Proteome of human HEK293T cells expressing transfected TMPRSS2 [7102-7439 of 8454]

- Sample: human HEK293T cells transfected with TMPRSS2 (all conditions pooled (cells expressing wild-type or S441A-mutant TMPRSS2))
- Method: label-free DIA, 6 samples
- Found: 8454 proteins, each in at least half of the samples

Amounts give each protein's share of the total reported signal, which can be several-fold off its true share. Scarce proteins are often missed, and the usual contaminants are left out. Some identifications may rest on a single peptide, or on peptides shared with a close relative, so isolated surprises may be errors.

- CEP20 – Centrosomal protein 20  5.7 ppm
- CXXC5 – CXXC-type zinc finger protein 5  5.7 ppm
- RLIM – E3 ubiquitin-protein ligase RLIM  5.7 ppm
- CTSZ – Cathepsin Z  5.7 ppm
- CCM2 – Cerebral cavernous malformations 2 protein  5.7 ppm
- APOOL – MICOS complex subunit MIC27  5.7 ppm
- BAZ2B – Bromodomain adjacent to zinc finger domain protein 2B  5.7 ppm
- SNX19 – Sorting nexin-19  5.7 ppm
- ZNF483 – Zinc finger protein 483  5.7 ppm
- PRKD1 – Serine/threonine-protein kinase D1  5.7 ppm
- SREK1IP1 – Protein SREK1IP1  5.7 ppm
- ZDHHC3 – Palmitoyltransferase ZDHHC3  5.7 ppm
- CTC1 – CST complex subunit CTC1  5.7 ppm
- RARA – Retinoic acid receptor alpha  5.7 ppm
- B4GALT7 – Beta-1,4-galactosyltransferase 7  5.7 ppm
- FGD1 – FYVE, RhoGEF and PH domain-containing protein 1  5.7 ppm
- HOMER2 – Homer protein homolog 2  5.6 ppm
- NID1 – Nidogen-1  5.6 ppm
- CBFA2T2 – Protein CBFA2T2  5.6 ppm
- XYLT2 – Xylosyltransferase 2  5.6 ppm
- NIBAN1 – Protein Niban 1  5.6 ppm
- BCLAF3 – BCLAF1 and THRAP3 family member 3  5.6 ppm
- COL14A1 – Collagen alpha-1(XIV) chain  5.6 ppm
- FUT8 – Alpha-(1,6)-fucosyltransferase  5.6 ppm
- CKS2 – Cyclin-dependent kinases regulatory subunit 2  5.6 ppm
- RNF8 – E3 ubiquitin-protein ligase RNF8  5.6 ppm
- MPHOSPH9 – M-phase phosphoprotein 9  5.6 ppm
- NAGLU – Alpha-N-acetylglucosaminidase  5.6 ppm
- GRTP1 – Growth hormone-regulated TBC protein 1  5.6 ppm
- KLF12 – Krueppel-like factor 12  5.6 ppm
- ZBTB7B – Zinc finger and BTB domain-containing protein 7B  5.6 ppm
- TRIM13 – E3 ubiquitin-protein ligase TRIM13  5.6 ppm
- CNST – Consortin  5.6 ppm
- RETREG3 – Reticulophagy regulator 3  5.6 ppm
- LYSMD2 – LysM and putative peptidoglycan-binding domain-containing protein 2  5.6 ppm
- KDM4D – Lysine-specific demethylase 4D  5.6 ppm
- ATG4A – Cysteine protease ATG4A  5.6 ppm
- MANEA – Glycoprotein endo-alpha-1,2-mannosidase  5.6 ppm
- SLC38A10 – Solute carrier family 38 member 10  5.6 ppm
- CCDC85B – Coiled-coil domain-containing protein 85B  5.5 ppm
- TRMT2B – tRNA (uracil-5-)-methyltransferase homolog B  5.5 ppm
- RFXAP – Regulatory factor X-associated protein  5.5 ppm
- REXO1 – RNA exonuclease 1 homolog  5.5 ppm
- YDJC – Carbohydrate deacetylase  5.5 ppm
- ZNF845 – Zinc finger protein 845  5.5 ppm
- AKTIP – AKT-interacting protein  5.5 ppm
- CLCN2 – Chloride channel protein 2  5.5 ppm
- BICD1 – Protein bicaudal D homolog 1  5.5 ppm
- PHF13 – PHD finger protein 13  5.5 ppm
- KPNA5 – Importin subunit alpha-6  5.5 ppm
- HOXC10 – Homeobox protein Hox-C10  5.5 ppm
- GID4 – Glucose-induced degradation protein 4 homolog  5.5 ppm
- SHARPIN – Sharpin  5.5 ppm
- MTSS2 – Protein MTSS 2  5.5 ppm
- RGPD3/RGPD4 – RanBP2-like and GRIP domain-containing protein 3  5.5 ppm
- MTMR4 – Phosphatidylinositol-3,5-bisphosphate 3-phosphatase MTMR4  5.5 ppm
- SUPT7L – STAGA complex 65 subunit gamma  5.5 ppm
- FUOM – Fucose mutarotase  5.5 ppm
- BORA – Protein aurora borealis  5.5 ppm
- EOGT – EGF domain-specific O-linked N-acetylglucosamine transferase  5.5 ppm
- ARSK – Arylsulfatase K  5.5 ppm, seen in 4 of 6
- MAGEB6 – Melanoma-associated antigen B6  5.5 ppm
- CBX8 – Chromobox protein homolog 8  5.5 ppm
- MAGIX – PDZ domain-containing protein MAGIX  5.5 ppm
- PLEKHA2 – Pleckstrin homology domain-containing family A member 2  5.5 ppm
- EPHA7 – Ephrin type-A receptor 7  5.5 ppm
- ZMAT3 – Zinc finger matrin-type protein 3  5.5 ppm
- SYVN1 – E3 ubiquitin-protein ligase synoviolin  5.5 ppm
- VASH1 – Tubulinyl-Tyr carboxypeptidase 1  5.5 ppm
- TBC1D20 – TBC1 domain family member 20  5.5 ppm
- ITM2C – Integral membrane protein 2C  5.4 ppm
- SSH2 – Protein phosphatase Slingshot homolog 2  5.4 ppm
- HERPUD1 – Homocysteine-responsive endoplasmic reticulum-resident ubiquitin-like domain member 1 protein  5.4 ppm
- RBM11 – Splicing regulator RBM11  5.4 ppm
- ITPRIPL1 – Inositol 1,4,5-trisphosphate receptor-interacting protein-like 1  5.4 ppm
- VAMP8 – Vesicle-associated membrane protein 8  5.4 ppm
- ACE2 – Angiotensin-converting enzyme 2  5.4 ppm
- HOXB13 – Homeobox protein Hox-B13  5.4 ppm
- NSUN3 – tRNA (cytosine(34)-C(5))-methyltransferase, mitochondrial  5.4 ppm
- TMEM268 – Transmembrane protein 268  5.4 ppm
- UBR3 – E3 ubiquitin-protein ligase UBR3  5.4 ppm
- SERPINB8 – Serpin B8  5.4 ppm
- FZR1 – Fizzy-related protein homolog  5.4 ppm
- ZBTB5 – Zinc finger and BTB domain-containing protein 5  5.4 ppm
- HLA-DPA1 – HLA class II histocompatibility antigen, DP alpha 1 chain  5.4 ppm
- FHOD3 – FH1/FH2 domain-containing protein 3  5.4 ppm
- PRIMPOL – DNA-directed primase/polymerase protein  5.4 ppm
- SFMBT2 – Scm-like with four MBT domains protein 2  5.4 ppm
- PEDS1 – Plasmanylethanolamine desaturase 1  5.4 ppm
- SPEG – Striated muscle preferentially expressed protein kinase  5.3 ppm
- ADCK2 – Uncharacterized aarF domain-containing protein kinase 2  5.3 ppm
- RAC3 – Ras-related C3 botulinum toxin substrate 3  5.3 ppm
- ZNF141 – Zinc finger protein 141  5.3 ppm
- NEIL2 – Endonuclease 8-like 2  5.3 ppm
- SLC7A11 – Cystine/glutamate transporter  5.3 ppm
- SLX1A – Structure-specific endonuclease subunit SLX1  5.3 ppm
- FUT11 – GDP-fucose protein O-fucosyltransferase 4  5.3 ppm
- TRAF3 – TNF receptor-associated factor 3  5.3 ppm
- DUSP16 – Dual specificity protein phosphatase 16  5.3 ppm
- TM7SF2 – Delta(14)-sterol reductase TM7SF2  5.3 ppm
- DIPK1A – Divergent protein kinase domain 1A  5.3 ppm
- FERRY3 – Ferry endosomal RAB5 effector complex subunit 3  5.3 ppm
- LRP4 – Low-density lipoprotein receptor-related protein 4  5.3 ppm
- DTX3L – E3 ubiquitin-protein ligase DTX3L  5.3 ppm
- DHRS4 – Dehydrogenase/reductase SDR family member 4  5.3 ppm
- ENO3 – Beta-enolase  5.3 ppm
- FAAP20 – Fanconi anemia core complex-associated protein 20  5.3 ppm, seen in 5 of 6
- SOX6 – Transcription factor SOX-6  5.3 ppm
- ZCCHC2 – Zinc finger CCHC domain-containing protein 2  5.3 ppm
- RCN2 – Reticulocalbin-2  5.3 ppm
- MRPS34 – Small ribosomal subunit protein mS34  5.3 ppm
- LMTK2 – Serine/threonine-protein kinase LMTK2  5.3 ppm
- SAPCD2 – Suppressor APC domain-containing protein 2  5.2 ppm
- KAZN – Kazrin  5.2 ppm
- CDK10 – Cyclin-dependent kinase 10  5.2 ppm
- NFKBIE – NF-kappa-B inhibitor epsilon  5.2 ppm
- RAB11FIP2 – Rab11 family-interacting protein 2  5.2 ppm
- EBAG9 – Receptor-binding cancer antigen expressed on SiSo cells  5.2 ppm
- CREM – cAMP-responsive element modulator  5.2 ppm
- SERGEF – Secretion-regulating guanine nucleotide exchange factor  5.2 ppm
- TAF1B – TATA box-binding protein-associated factor RNA polymerase I subunit B  5.2 ppm
- OSBPL10 – Oxysterol-binding protein-related protein 10  5.2 ppm
- ITPKB – Inositol-trisphosphate 3-kinase B  5.2 ppm, seen in 5 of 6
- BCL7C – B-cell CLL/lymphoma 7 protein family member C  5.2 ppm
- KIAA0586 – Protein TALPID3  5.2 ppm
- ZZZ3 – ZZ-type zinc finger-containing protein 3  5.2 ppm
- ZNF219 – Zinc finger protein 219  5.2 ppm
- SH3RF1 – E3 ubiquitin-protein ligase SH3RF1  5.2 ppm
- SH3BP5L – SH3 domain-binding protein 5-like  5.2 ppm
- MEGF9 – Multiple epidermal growth factor-like domains protein 9  5.2 ppm
- DNAJB14 – DnaJ homolog subfamily B member 14  5.2 ppm
- CCNL1 – Cyclin-L1  5.2 ppm
- RCBTB2 – RCC1 and BTB domain-containing protein 2  5.2 ppm
- SULT2A1 – Sulfotransferase 2A1  5.2 ppm
- CYB5D2 – Neuferricin  5.2 ppm
- YY1AP1 – YY1-associated protein 1  5.2 ppm
- RASSF5 – Ras association domain-containing protein 5  5.2 ppm
- TMEM254 – Transmembrane protein 254  5.2 ppm
- ZNF18 – Zinc finger protein 18  5.2 ppm
- TBC1D2 – TBC1 domain family member 2A  5.2 ppm
- SHKBP1 – SH3KBP1-binding protein 1  5.1 ppm
- CCNB2 – G2/mitotic-specific cyclin-B2  5.1 ppm
- DAAM1 – Disheveled-associated activator of morphogenesis 1  5.1 ppm
- LRRC45 – Leucine-rich repeat-containing protein 45  5.1 ppm
- SETD5 – Histone-lysine N-methyltransferase SETD5  5.1 ppm
- NRCAM – Neuronal cell adhesion molecule  5.1 ppm
- DET1 – DET1 homolog  5.1 ppm
- ZFP1 – Zinc finger protein 1 homolog  5.1 ppm, seen in 4 of 6
- RNF11 – RING finger protein 11  5.1 ppm
- ZBTB17 – Zinc finger and BTB domain-containing protein 17  5.1 ppm
- PARP9 – Protein mono-ADP-ribosyltransferase PARP9  5.1 ppm
- MRPS14 – Small ribosomal subunit protein uS14m  5.1 ppm
- LYST – Lysosomal-trafficking regulator  5.1 ppm
- TRMT44 – Probable tRNA (uracil-O(2)-)-methyltransferase  5.1 ppm
- TET1 – Methylcytosine dioxygenase TET1  5.1 ppm
- PLEKHM1 – Pleckstrin homology domain-containing family M member 1  5.1 ppm
- DISC1 – Disrupted in schizophrenia 1 protein  5.1 ppm
- POC1A – POC1 centriolar protein homolog A  5.1 ppm
- ATP9A – Probable phospholipid-transporting ATPase IIA  5.1 ppm
- TCAIM – T-cell activation inhibitor, mitochondrial  5.1 ppm
- NTMT1 – N-terminal Xaa-Pro-Lys N-methyltransferase 1  5.1 ppm
- TTC12 – Tetratricopeptide repeat protein 12  5.1 ppm
- CCNQ – Cyclin-Q  5.1 ppm
- LIMK1 – LIM domain kinase 1  5.1 ppm
- CNOT6 – CCR4-NOT transcription complex subunit 6  5.1 ppm
- CCNYL1 – Cyclin-Y-like protein 1  5.1 ppm, seen in 5 of 6
- TMEM160 – Transmembrane protein 160  5.1 ppm
- CDKN2AIPNL – CDKN2AIP N-terminal-like protein  5.1 ppm
- ZC3H10 – Zinc finger CCCH domain-containing protein 10  5.1 ppm
- MAP4K3 – Mitogen-activated protein kinase kinase kinase kinase 3  5.1 ppm
- EPHB4 – Ephrin type-B receptor 4  5.1 ppm
- GRK3 – G protein-coupled receptor kinase 3  5.1 ppm
- LSAMP – Limbic system-associated membrane protein  5.1 ppm
- GABPB2 – GA-binding protein subunit beta-2  5.1 ppm
- SFMBT1 – Scm-like with four MBT domains protein 1  5.1 ppm
- MTRF1L – Peptide chain release factor 1-like, mitochondrial  5 ppm
- TXNDC11 – Thioredoxin domain-containing protein 11  5 ppm
- PTPRJ – Receptor-type tyrosine-protein phosphatase eta  5 ppm
- C9orf40 – Uncharacterized protein C9orf40  5 ppm
- TBC1D31 – TBC1 domain family member 31  5 ppm
- PLXNA3 – Plexin-A3  5 ppm
- CEP152 – Centrosomal protein of 152 kDa  5 ppm
- MEF2D – Myocyte-specific enhancer factor 2D  5 ppm
- CEP85L – Centrosomal protein of 85 kDa-like  5 ppm
- FANCC – Fanconi anemia group C protein  5 ppm
- MARVELD2 – MARVEL domain-containing protein 2  5 ppm
- KIF3C – Kinesin-like protein KIF3C  5 ppm
- GPAT3 – Glycerol-3-phosphate acyltransferase 3  5 ppm
- DIP2A – Disco-interacting protein 2 homolog A  5 ppm
- CTDSPL – CTD small phosphatase-like protein  5 ppm
- PTS – 6-pyruvoyl tetrahydrobiopterin synthase  5 ppm
- EP400P1 – Putative EP400-like protein  5 ppm
- ANKRD13C – Ankyrin repeat domain-containing protein 13C  5 ppm
- SUMF1 – Formylglycine-generating enzyme  5 ppm
- STAMBPL1 – AMSH-like protease  5 ppm
- SLC30A7 – Zinc transporter 7  5 ppm
- PRADC1 – Protease-associated domain-containing protein 1  4.9 ppm
- FAM234A – Protein FAM234A  4.9 ppm
- GNA12 – Guanine nucleotide-binding protein subunit alpha-12  4.9 ppm
- EPM2A – Laforin  4.9 ppm
- TACC2 – Transforming acidic coiled-coil-containing protein 2  4.9 ppm
- LIN37 – Protein lin-37 homolog  4.9 ppm
- ZNF302 – Zinc finger protein 302  4.9 ppm, seen in 5 of 6
- THAP9 – DNA transposase THAP9  4.9 ppm
- AIFM2 – Ferroptosis suppressor protein 1  4.9 ppm
- NGEF – Ephexin-1  4.9 ppm
- USP27X – Ubiquitin carboxyl-terminal hydrolase 27  4.9 ppm
- TTC9 – Tetratricopeptide repeat protein 9A  4.9 ppm
- ZC2HC1A – Zinc finger C2HC domain-containing protein 1A  4.9 ppm
- ZNF839 – Zinc finger protein 839  4.9 ppm
- SMPDL3A – Cyclic GMP-AMP phosphodiesterase SMPDL3A  4.9 ppm
- PNPLA4 – Patatin-like phospholipase domain-containing protein 4  4.9 ppm
- PFKFB4 – 6-phosphofructo-2-kinase/fructose-2,6-bisphosphatase 4  4.9 ppm
- JPH1 – Junctophilin-1  4.9 ppm
- MFAP3L – Microfibrillar-associated protein 3-like  4.9 ppm
- ZCCHC14 – Zinc finger CCHC domain-containing protein 14  4.9 ppm
- MED10 – Mediator of RNA polymerase II transcription subunit 10  4.9 ppm
- CSPG5 – Chondroitin sulfate proteoglycan 5  4.9 ppm
- SERPINI1 – Neuroserpin  4.9 ppm, seen in 5 of 6
- UBXN6 – UBX domain-containing protein 6  4.9 ppm
- PPP1R14C – Protein phosphatase 1 regulatory subunit 14C  4.9 ppm
- PLXNA2 – Plexin-A2  4.9 ppm
- TTC31 – Tetratricopeptide repeat protein 31  4.8 ppm
- STN1 – CST complex subunit STN1  4.8 ppm
- SDC3 – Syndecan-3  4.8 ppm
- NACC2 – Nucleus accumbens-associated protein 2  4.8 ppm
- NEK2 – Serine/threonine-protein kinase Nek2  4.8 ppm
- PRDM15 – PR domain zinc finger protein 15  4.8 ppm
- MGAT1 – Alpha-1,3-mannosyl-glycoprotein 2-beta-N-acetylglucosaminyltransferase  4.8 ppm
- NEK6 – Serine/threonine-protein kinase Nek6  4.8 ppm
- DGKZ – Diacylglycerol kinase zeta  4.8 ppm
- UBL3 – Ubiquitin-like protein 3  4.8 ppm
- SLC43A2 – Large neutral amino acids transporter small subunit 4  4.8 ppm
- EEF2K – Eukaryotic elongation factor 2 kinase  4.8 ppm
- HPSE – Heparanase  4.8 ppm
- DOK1 – Docking protein 1  4.8 ppm
- DIP2C – Disco-interacting protein 2 homolog C  4.8 ppm
- MTBP – Mdm2-binding protein  4.8 ppm
- OTUD1 – OTU domain-containing protein 1  4.8 ppm, seen in 5 of 6
- MYPOP – Myb-related transcription factor, partner of profilin  4.8 ppm
- SLC4A11 – Solute carrier family 4 member 11  4.8 ppm, seen in 5 of 6
- ASAP3 – Arf-GAP with SH3 domain, ANK repeat and PH domain-containing protein 3  4.8 ppm
- RPL34 – Large ribosomal subunit protein eL34  4.8 ppm
- MTHFD2L – Bifunctional methylenetetrahydrofolate dehydrogenase/cyclohydrolase 2, mitochondrial  4.8 ppm
- ADAP2 – Arf-GAP with dual PH domain-containing protein 2  4.8 ppm
- PADI2 – Protein-arginine deiminase type-2  4.8 ppm
- CALCOCO2 – Calcium-binding and coiled-coil domain-containing protein 2  4.8 ppm
- AURKAIP1 – Small ribosomal subunit protein mS38  4.8 ppm
- APTX – Aprataxin  4.8 ppm, seen in 5 of 6
- ZNF608 – Zinc finger protein 608  4.8 ppm
- POMGNT1 – Protein O-linked-mannose beta-1,2-N-acetylglucosaminyltransferase 1  4.8 ppm
- THUMPD2 – U6 snRNA (guanine-N(2))-methyltransferase THUMPD2  4.8 ppm
- SNX33 – Sorting nexin-33  4.8 ppm
- SLC9A1 – Sodium/hydrogen exchanger 1  4.8 ppm, seen in 5 of 6
- CAMKV – CaM kinase-like vesicle-associated protein  4.8 ppm
- AP3S1 – AP-3 complex subunit sigma-1  4.7 ppm
- MBTPS1 – Membrane-bound transcription factor site-1 protease  4.7 ppm
- TNK2 – Activated CDC42 kinase 1  4.7 ppm
- FERMT1 – Fermitin family homolog 1  4.7 ppm
- TRAPPC14 – Trafficking protein particle complex subunit 14  4.7 ppm
- ZNF521 – Zinc finger protein 521  4.7 ppm
- HYCC2 – Hyccin 2  4.7 ppm
- CELSR1 – Cadherin EGF LAG seven-pass G-type receptor 1  4.7 ppm
- SPANXN4 – Sperm protein associated with the nucleus on the X chromosome N4  4.7 ppm
- TMUB2 – Transmembrane and ubiquitin-like domain-containing protein 2  4.7 ppm
- SLC25A28 – Mitoferrin-2  4.7 ppm, seen in 5 of 6
- NDUFA11 – NADH dehydrogenase [ubiquinone] 1 alpha subcomplex subunit 11  4.7 ppm
- DNAJC5 – DnaJ homolog subfamily C member 5  4.7 ppm
- ALX4 – Homeobox protein aristaless-like 4  4.7 ppm, seen in 5 of 6
- CCDC137 – Coiled-coil domain-containing protein 137  4.7 ppm
- NAPRT – Nicotinate phosphoribosyltransferase  4.7 ppm
- QSOX2 – Sulfhydryl oxidase 2  4.7 ppm
- KCTD21 – BTB/POZ domain-containing protein KCTD21  4.7 ppm
- MCC – Colorectal mutant cancer protein  4.6 ppm, seen in 5 of 6
- USP35 – Ubiquitin carboxyl-terminal hydrolase 35  4.6 ppm
- ZNF100 – Zinc finger protein 100  4.6 ppm
- KLHL24 – Kelch-like protein 24  4.6 ppm
- TMEM63B – Mechanosensitive cation channel TMEM63B  4.6 ppm
- REEP1 – Receptor expression-enhancing protein 1  4.6 ppm
- RP2 – Protein XRP2  4.6 ppm
- PLCD1 – 1-phosphatidylinositol 4,5-bisphosphate phosphodiesterase delta-1  4.6 ppm
- SLC16A10 – Monocarboxylate transporter 10  4.6 ppm
- B3GNT2 – N-acetyllactosaminide beta-1,3-N-acetylglucosaminyltransferase 2  4.6 ppm
- SDF2 – Stromal cell-derived factor 2  4.6 ppm
- MFHAS1 – Malignant fibrous histiocytoma-amplified sequence 1  4.6 ppm
- MED12L – Mediator of RNA polymerase II transcription subunit 12-like protein  4.6 ppm
- PRKCZ – Protein kinase C zeta type  4.6 ppm, seen in 5 of 6
- POLK – DNA polymerase kappa  4.6 ppm
- PIGH – Phosphatidylinositol N-acetylglucosaminyltransferase subunit H  4.6 ppm
- PPP4R4 – Serine/threonine-protein phosphatase 4 regulatory subunit 4  4.6 ppm, seen in 5 of 6
- MRFAP1 – MORF4 family-associated protein 1  4.6 ppm
- ZFYVE27 – Protrudin  4.6 ppm
- PPARD – Peroxisome proliferator-activated receptor delta  4.6 ppm, seen in 5 of 6
- DMTF1 – Cyclin-D-binding Myb-like transcription factor 1  4.6 ppm
- MAP3K3 – Mitogen-activated protein kinase kinase kinase 3  4.6 ppm
- UBXN2A – UBX domain-containing protein 2A  4.6 ppm
- ARSB – Arylsulfatase B  4.6 ppm
- TUBB8 – Tubulin beta-8 chain  4.6 ppm, seen in 4 of 6
- HEXIM2 – Protein HEXIM2  4.6 ppm
- ANKS3 – Ankyrin repeat and SAM domain-containing protein 3  4.5 ppm
- SP2 – Transcription factor Sp2  4.5 ppm
- ETAA1 – Ewing's tumor-associated antigen 1  4.5 ppm
- KANSL1 – KAT8 regulatory NSL complex subunit 1  4.5 ppm
- BAHD1 – Bromo adjacent homology domain-containing 1 protein  4.5 ppm
- NFATC3 – Nuclear factor of activated T-cells, cytoplasmic 3  4.5 ppm
- GALT – Galactose-1-phosphate uridylyltransferase  4.5 ppm
- RLIG1 – RNA ligase 1  4.5 ppm
- FAU – Ubiquitin-like FUBI-ribosomal protein eS30 fusion protein  4.5 ppm
- SLC67A1 – Solute carrier family 67 member A1  4.5 ppm
- ENSEMBL:ENSBTAP00000007350  4.5 ppm
- CCDC77 – Coiled-coil domain-containing protein 77  4.5 ppm
- SVEP1 – Sushi, von Willebrand factor type A, EGF and pentraxin domain-containing protein 1  4.5 ppm, seen in 4 of 6
- DLX6 – Homeobox protein DLX-6  4.5 ppm
- MAB21L1 – Putative nucleotidyltransferase MAB21L1  4.5 ppm
- KLRG2 – Killer cell lectin-like receptor subfamily G member 2  4.5 ppm
- FAM171B – Protein FAM171B  4.5 ppm
- CACNB4/CACNB1/CACNB2 – Voltage-dependent L-type calcium channel subunit beta-4  4.5 ppm
- NPHP4 – Nephrocystin-4  4.5 ppm
- FAM221A – Protein FAM221A  4.5 ppm
- ZNF276 – Zinc finger protein 276  4.5 ppm
- DLG3 – Disks large homolog 3  4.5 ppm
- ZC3H3 – Zinc finger CCCH domain-containing protein 3  4.5 ppm
- NDUFB11 – NADH dehydrogenase [ubiquinone] 1 beta subcomplex subunit 11, mitochondrial  4.5 ppm
- DENND2B – DENN domain-containing protein 2B  4.5 ppm
- HAPSTR1 – HUWE1-associated protein modifying stress responses 1  4.5 ppm
- DNAH3 – Dynein axonemal heavy chain 3  4.5 ppm, seen in 5 of 6
- TEN1 – CST complex subunit TEN1  4.5 ppm
- CNIH4 – Protein cornichon homolog 4  4.5 ppm
- ZNF335 – Zinc finger protein 335  4.5 ppm
- PAFAH2 – Platelet-activating factor acetylhydrolase 2, cytoplasmic  4.4 ppm
- APLF – Aprataxin and PNK-like factor  4.4 ppm
- UBE2H – Ubiquitin-conjugating enzyme E2 H  4.4 ppm, seen in 4 of 6
- TCTN2 – Tectonic-2  4.4 ppm
- PTPDC1 – Protein tyrosine phosphatase domain-containing protein 1  4.4 ppm
- TAFAZZIN – Tafazzin  4.4 ppm
- GALNT16 – Polypeptide N-acetylgalactosaminyltransferase 16  4.4 ppm
- PXMP4 – Peroxisomal membrane protein 4  4.4 ppm, seen in 5 of 6
- PYGM – Glycogen phosphorylase, muscle form  4.4 ppm